**Arabidopsis thaliana ELMO/CED-12 family protein (At2g44770)**

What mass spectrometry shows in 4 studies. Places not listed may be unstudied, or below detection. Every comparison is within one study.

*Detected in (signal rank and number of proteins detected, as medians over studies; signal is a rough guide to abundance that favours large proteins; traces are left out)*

whole plant  #4800 of 10000 (1 study)
root  #4200 of 7300 (2 studies, 3900 to 4400)

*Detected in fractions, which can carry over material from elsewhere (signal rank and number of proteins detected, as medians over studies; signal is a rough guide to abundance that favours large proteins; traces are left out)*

seed, monosomes  #1100 of 6300 (1 study)